== Stat6 (Signal transducer and transcription activator 6), Mus musculus ==

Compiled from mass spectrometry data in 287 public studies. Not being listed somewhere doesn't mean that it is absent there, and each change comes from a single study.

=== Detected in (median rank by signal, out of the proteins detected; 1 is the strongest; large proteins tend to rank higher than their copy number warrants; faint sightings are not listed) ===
  lymph node T cells | no. 760 of 7000 (1 study)
  N9 microglia | no. 720 of 6300 (1 study)
  Th17 cells | no. 750 of 4600 (2 studies, 340 to 1200)
  MH22a cells | no. 1100 of 6300 (1 study)
  cortical astrocytes | no. 1200 of 6500 (1 study)
  activated B cells | no. 1300 of 7800 (2 studies, 1300 to 1400)
  spinal cord macrophages | no. 1500 of 8400 (1 study)
  bone marrow neutrophils | no. 1100 of 4000 (3 studies, 930 to 2200)
  spleen B cells | no. 1300 of 5900 (2 studies)
  B cells | no. 1300 of 6000 (3 studies, 890 to 1500)
  calvarial osteoblasts | no. 1300 of 4800 (1 study)
  subcutaneous adipose tissue | no. 1800 of 8700 (1 study)
  lung neutrophils | no. 1200 of 4000 (2 studies, 1100 to 1300)
  visceral adipose tissue | no. 1800 of 8700 (1 study)
  glomeruli | no. 1900 of 9700 (1 study)
  nucleus pulposus | no. 1200 of 4300 (1 study)
  Hepa 1-6 cells | no. 1700 of 7800 (1 study)
  gonadal white adipocytes | no. 1700 of 7600 (1 study)
  activated CD4+ T cells | no. 1400 of 4600 (2 studies, 1300 to 1500)
  naive CD8+ T cells | no. 1400 of 4700 (2 studies, 1200 to 1700)
  preosteoclasts | no. 1600 of 5600 (1 study)
  naive CD4+ T cells | no. 1300 of 3800 (3 studies, 910 to 1600)
  liver endothelial cells | no. 1300 of 4100 (1 study)
  bone marrow-derived macrophages | no. 1600 of 5600 (10 studies, middle half 1300 to 1700)
  CD4+ T cells | no. 1700 of 6100 (9 studies, middle half 1500 to 1800)
  immortalized macrophages | no. 1300 of 3400 (2 studies, 910 to 1600)
  monocytic MDSCs | no. 940 of 1900 (1 study)
  Th2 cells | no. 1900 of 7200 (2 studies, 1300 to 2400)
  natural killer cells | no. 1500 of 4600 (2 studies)
  liver sinusoidal endothelial cells | no. 1800 of 6500 (1 study)
  lung tumor | no. 1700 of 5500 (1 study)
  CD8+ T cells | no. 1800 of 6500 (14 studies, middle half 1600 to 2300)
  bone marrow monocytes | no. 1500 of 4100 (1 study)
  Hoxb8-derived macrophages | no. 1700 of 5100 (2 studies)
  T cells | no. 1800 of 6100 (3 studies, 1800 to 2300)
  spleen T cells | no. 1300 of 3300 (1 study)
  alveolar macrophages | no. 1500 of 4000 (1 study)
  macrophages | no. 1800 of 5500 (2 studies, 1700 to 1800)
  IMG microglial cells | no. 2100 of 7700 (2 studies, 1800 to 2400)
  MutuDC cells | no. 1900 of 6400 (1 study)
  pericytes | no. 1700 of 5000 (1 study)
  LLC cells | no. 1800 of 5500 (1 study)
  blood myeloid cells | no. 1900 of 6000 (1 study)
  ML-1 cells | no. 2100 of 7000 (1 study)
  skin fibroblasts | no. 1800 of 5400 (1 study)
  RAW264.7 cells | no. 1800 of 5300 (3 studies, 960 to 2600)
  activated splenocytes | no. 1800 of 5000 (1 study)
  bone marrow inflammatory monocytes | no. 2100 of 6700 (1 study)
  small intestine | no. 2100 of 6900 (1 study)
  AML cells | no. 2000 of 5600 (1 study)
  cytotoxic T cells | no. 2100 of 6600 (5 studies, 1800 to 2400)
  thymus | no. 2300 of 7800 (3 studies, 1900 to 3500)
  Hoxb8-derived neutrophils | no. 1600 of 3900 (1 study)
  microglia | no. 2100 of 6300 (7 studies, 1300 to 3800)
  NIH-3T3 cells | no. 1900 of 5300 (6 studies, 690 to 2300)
  marginal zone B cells | no. 1900 of 4900 (1 study)
  splenic marginal zone B cells | no. 1900 of 4900 (1 study)
  spleen | no. 2200 of 6600 (11 studies, middle half 1800 to 2500)
  heart left ventricle | no. 1900 of 5100 (2 studies, 1400 to 2500)
  cultured microglia | no. 2300 of 7000 (1 study)
  B16 cells | no. 2100 of 5600 (1 study)
  BMA3.1A7 cells | no. 2000 of 5500 (1 study)
  hepatoma cells | no. 2600 of 8600 (1 study)
  iKras PDAC cells | no. 2000 of 5100 (1 study)
  T-cell blasts | no. 1800 of 4100 (1 study)
  kidney glomerulus | no. 2700 of 8800 (1 study)
  NSC-34 cells | no. 2300 of 6300 (1 study)
  γδT17 cells | no. 2300 of 6100 (1 study)
  lineage-negative bone marrow cells | no. 1800 of 4000 (1 study)
  peritoneal macrophages | no. 2400 of 6800 (1 study)
  fibroblasts | no. 2700 of 7900 (1 study)
  aorta | no. 2000 of 4600 (2 studies, 1700 to 2400)
  hematopoietic progenitor cells | no. 2400 of 6600 (1 study)
  ileum | no. 2400 of 6100 (1 study)
  bone marrow | no. 2600 of 7600 (2 studies, 2400 to 2900)
  immortalized bone marrow-derived macrophages | no. 2100 of 4800 (4 studies, 1700 to 2500)
  intestinal crypts | no. 2000 of 4100 (1 study)
  pancreatic islets | no. 2700 of 7200 (2 studies, 1400 to 4000)
  activated T cells | no. 1500 of 2300 (1 study)
  embryonic fibroblasts | no. 2600 of 6400 (16 studies, middle half 2300 to 3100)
  B16-F10 cells | no. 2700 of 7400 (1 study)
  paw skin | no. 2700 of 6900 (2 studies, 2300 to 3100)
  cancer-associated fibroblasts | no. 2400 of 5500 (1 study)
  sciatic nerve | no. 2600 of 6400 (5 studies, 2000 to 3000)
  thoracic aorta | no. 3000 of 7900 (1 study)
  3T3-L1 adipocytes | no. 1800 of 3000 (1 study)
  colon (Mus musculus with Citrobacter rodentium) | no. 2300 of 4700 (1 study)
  LM3 cells | no. 2600 of 5800 (1 study)
  mammary tumor cells | no. 1800 of 2700 (1 study)
  fetal liver HSPCs | no. 2000 of 3300 (1 study)
  alveolar type 2 cells | no. 2100 of 3700 (1 study)
  proximal colon | no. 2700 of 5900 (1 study)
  hepatocytes | no. 3000 of 7700 (2 studies, 2700 to 3300)
  epididymal white adipose tissue | no. 2700 of 6200 (3 studies, 2500 to 2900)
  podocytes | no. 3000 of 7400 (1 study)
  forearm bone | no. 2800 of 6400 (1 study)
  J774A.1 cells | no. 2700 of 5900 (1 study)
  jejunum | no. 3100 of 7600 (2 studies, 2700 to 3500)
  subcutaneous white adipose tissue | no. 2800 of 6100 (3 studies, 2700 to 3800)
  peripheral nerve | no. 1900 of 2900 (1 study)
  colon epithelial cells | no. 3000 of 6800 (3 studies, 2300 to 3300)
  bone marrow-derived dendritic cells | no. 2000 of 3200 (1 study)
  splenic red pulp macrophages | no. 2900 of 6400 (1 study)
  calvaria | no. 2500 of 4600 (1 study)
  bEnd.3 cells | no. 2700 of 5300 (2 studies, 2500 to 2800)
  synovial fluid cells | no. 2100 of 3100 (1 study)
  mast cells | no. 3000 of 6600 (1 study)
  distal colon | no. 2900 of 6000 (1 study)
  adipose tissue | no. 3000 of 6500 (1 study)
  brown adipose tissue | no. 3000 of 6300 (2 studies, 2900 to 3000)
  pancreatic cancer cells | no. 3200 of 7100 (1 study)
  femur | no. 3000 of 6200 (1 study)
  cortical thymic epithelial cells | no. 2100 of 2900 (1 study)
  lung | no. 3100 of 6300 (13 studies, middle half 2600 to 3400)
  induced regulatory T cells | no. 2400 of 3800 (1 study)
  pelvis | no. 3100 of 6100 (1 study)
  peritoneal exudate cells | no. 2800 of 4700 (1 study)
  right atrium | no. 3000 of 5500 (2 studies, 2600 to 3400)
  BV-2 cells | no. 3200 of 6200 (3 studies, 2800 to 3500)
  blood progenitor cells | no. 3700 of 8300 (1 study)
  gastric epithelial cells | no. 2700 of 4400 (1 study)
  liver | no. 3200 of 6000 (35 studies, middle half 2300 to 3400)
  left atrium | no. 3000 of 5300 (2 studies, 2700 to 3300)
  colon | no. 3900 of 8800 (3 studies, 3900 to 4200)
  dorsal root ganglion | no. 3800 of 7900 (3 studies, 2800 to 3900)
  kidney | no. 3400 of 6400 (8 studies, middle half 3300 to 3900)
  Ba/F3 cells | no. 3100 of 5300 (2 studies, 2800 to 3500)
  tenocytes | no. 3400 of 6200 (1 study)
  forebrain | no. 3800 of 7600 (1 study)
  ovary | no. 3600 of 6900 (2 studies, 3200 to 4000)
  primary myoblasts | no. 3400 of 6000 (1 study)
  gonadal adipose tissue | no. 3500 of 6400 (1 study)
  CLU177 cells | no. 2800 of 4100 (1 study)
  brain endothelial cells | no. 3800 of 7200 (1 study)
  diaphragm | no. 3500 of 6100 (1 study)
  mIMCD3 cells | no. 3400 of 5500 (1 study)
  stomach | no. 4100 of 7700 (3 studies, 3600 to 4600)
  peritoneal mast cells | no. 3200 of 4700 (1 study)
  muscle stem cells | no. 3800 of 6900 (1 study)
  heart | no. 3600 of 5900 (6 studies, 2900 to 4200)
  small cell lung cancer cells | no. 3600 of 5700 (1 study)
  pancreas | no. 4100 of 7400 (2 studies, 4000 to 4200)
  left ventricle | no. 3400 of 4900 (3 studies, 3200 to 3700)
  cortex | no. 4000 of 6700 (1 study)
  E0771 cells | no. 3900 of 6000 (1 study)
  intestine | no. 4600 of 7800 (2 studies, 4400 to 4900)
  brain | no. 4800 of 8300 (3 studies, 2900 to 5300)
  hippocampus | no. 4400 of 6800 (1 study)
  lung fibroblasts | no. 4600 of 7100 (1 study)
  intestinal epithelial cells | no. 4700 of 7300 (1 study)
  striatum | no. 5200 of 8800 (1 study)
  large intestine | no. 4800 of 7300 (1 study)
  testis | no. 5800 of 8600 (1 study)

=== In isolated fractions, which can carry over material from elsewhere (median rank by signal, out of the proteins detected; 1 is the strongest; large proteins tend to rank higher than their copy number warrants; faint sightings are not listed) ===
  liver, extracellular matrix | no. 720 of 2800 (1 study)
  bone marrow, cytoplasm | no. 1300 of 7300 (1 study)
  brain endothelial cells, extracellular vesicles | no. 1200 of 4900 (1 study)
  bone marrow, membranes | no. 2300 of 8500 (1 study)

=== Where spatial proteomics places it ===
  cytoplasm | liver

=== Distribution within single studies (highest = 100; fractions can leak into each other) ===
  spleen 100, thymus 35, lung 20
  microglia 100, cultured microglia 85, BV-2 cells 49
  liver 100, kidney 94, brain 43
  bone marrow 100, spleen 86, lung 76, gonadal adipose tissue 58, down to brain 15
  sciatic nerve 100, paw skin 98, dorsal root ganglion 67, dorsal spinal cord 12
  fractions of 4T1 cells: large extracellular vesicles 100, small extracellular vesicles 72, blebbisomes 64, 2800 g pellet 43, down to motile vesicles 42

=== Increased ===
  sorted CD45-intermediate B220-intermediate IgM-negative pro- and pre-B cell precursors from bone marrow of mice; leukemia with heterozygous mutant IL7R vs control pro/pre-B cells: 1.5× (n=3)
  interscapular brown adipose tissue of mice; high-fat diet vs normal chow diet: 1.4× (n=4)
  mouse CCE embryonic stem cells; Lsd1 knockout vs wild type: 1.3× (n=4)
  neutrophils differentiated from mouse Hoxb8 cells for 4 days vs mouse Hoxb8 cell-derived progenitors, before differentiation; day 4 neutrophils vs day 0 progenitors, control cells: 3.8× (n=3)
  mini-gut organoids grown from mouse Lgr5+ intestinal stem cells in Matrigel; differentiated enterocyte-like state (Wnt inhibition with IWP-2) vs crypt-like state (Wnt stimulation with CHIR99021): 1.5× (n=3)
  mini-gut organoids grown in Matrigel from mouse Lgr5+ intestinal stem cells; differentiated (Wnt inhibition, IWP-2) vs crypt-like (Wnt stimulation, CHIR99021): 1.6× (n=3)
  cytoplasmic fraction of livers from 3-month-old C57BL/6 mice; hepatocyte-specific Atg7 knockout vs control: 18×
  liver of adult male CD2F1 mice; C26 tumour-bearing cachexia vs PBS control, both vehicle-treated: 1.5× (n=4)
  spleen of C57BL/6J mice; 4 weeks vs 1 week of age: 1.8× (n=10)

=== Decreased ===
  primary B cells from mouse lymph nodes, activated in culture; LPS + IL-4 stimulation vs naive: 1.7× (n=3)
  primary B cells from mouse lymph nodes; activated vs naive: 1.7× (n=3)
  CD19+ B cells sorted from lymph nodes of adult C57BL/6 mice; LPS and IL-4 (24 h) vs naive: 1.5× (n=3)
  B cells purified from lymph nodes of adult C57BL/6 mice; anti-CD40 + IL-4 (40 h) vs naive: 2.1× (n=3)
  B cells purified from lymph nodes of adult C57BL/6 mice; anti-IgM + IL-4 (40 h) vs naive: 1.9× (n=3)
  EpCAM+ colonic epithelial cells sorted from distal colon of C57BL/6 mice; CRM12 C. rodentium-attached cells (6 dpi) vs uninfected: 1.4× (n=3)
  mouse Hepa1-6 hepatoma cells; 6-AN/Cys@ZIF-8 (24 h) vs untreated: 1.7× (n=4)
  cultured primary mouse mast cells; IL-4 vs untreated: 2.3× (n=4)
  cultured primary mouse mast cells; IgE and IL-4 vs untreated: 2.1× (n=4)
  cultured primary mouse mast cells; IL-4 and IL-33 vs untreated: 2.1× (n=4)
  cultured primary mouse mast cells; IgE, IL-4 and IL-33 vs untreated: 2.3× (n=4)
  mouse embryonic fibroblast (MEF) cells; osmotic stress (sucrose 450 mosm/L, 24 h) vs control medium, both mock transfected: 3.9× (n=5)
  mouse embryonic fibroblast (MEF) cells; osmotic stress (sucrose 450 mosm/L, 24 h) vs control medium, both Bpgm knockdown: 4.3× (n=5)
  flow-sorted splenic CD4+ T cells from Plasmodium chabaudi-infected mice at day 6 of infection; activated (CD11a-positive) vs control (CD11a-negative) CD4+ T cells, in P2rx7 knockout mice: 1.6× (n=3)
  subcutaneous white adipose tissue of male C57BL/6J mice; cold (5 °C) vs thermoneutral (30 °C), 3 weeks: 1.5× (n=5)

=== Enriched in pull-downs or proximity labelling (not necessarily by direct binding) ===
  streptavidin pull-downs of APEX2-biotinylated proteins from the striatum of adult mice with Anxa1-Cre-targeted dopamine axons; Anxa1-Cre APEX2 pull-down vs Cre-negative control, Lrrk2 G2019S vehicle: quantified only in G2019S vehicle (n=3)

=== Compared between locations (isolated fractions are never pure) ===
  extracellular vesicles from mouse 4T1 breast cancer cells; MoVes vs small EVs: 1.5× lower (n=3)
  extracellular vesicles from mouse 4T1 breast cancer cells; MoVes vs large EVs: 2.7× lower (n=3)
  Mus musculus; dorsal spinal cord vs dorsal root ganglia: 5.7× lower (n=6)
  Mus musculus; kidney vs brain: 2.1× higher (n=2)
  Mus musculus; liver vs brain: 2.3× higher (n=2)
  heart tissue of mice; right atrium vs right ventricle: 1.5× higher (n=3)
  Mus musculus T-cell blasts; exosomes vs parental cell lysate: 4.8× lower (n=3)
  Mus musculus T-cell blasts; exosomes vs parental cell lysate: 3.8× higher (n=3)
  Mus musculus; thymus vs spleen: 3.2× lower (n=3)

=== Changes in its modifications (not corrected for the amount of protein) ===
  Y641 phosphorylation (P52633): short-term expanded primary CD4+ T cells from mouse lymph nodes and spleen; TCR stimulation (120 s) vs unstimulated: 1.8× higher (n=3)